## pabpc4 (Polyadenylate-binding protein) in Danio rerio

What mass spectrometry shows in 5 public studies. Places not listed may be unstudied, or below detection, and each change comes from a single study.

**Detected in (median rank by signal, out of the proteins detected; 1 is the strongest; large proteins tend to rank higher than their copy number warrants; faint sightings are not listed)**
• ventricle; #650 of 5000 (1 study)
• atrium; #760 of 5300 (1 study)
• larval trunk; #1100 of 5700 (1 study)
• larva; #540 of 1300 (1 study)
• liver; #3200 of 5200 (1 study)

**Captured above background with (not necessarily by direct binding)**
• AHA-labeled (4 mM, 48 h) vs unlabeled control, in BONCAT (DBCO-agarose click) pull-downs from whole zebrafish larvae: 5× (n=3)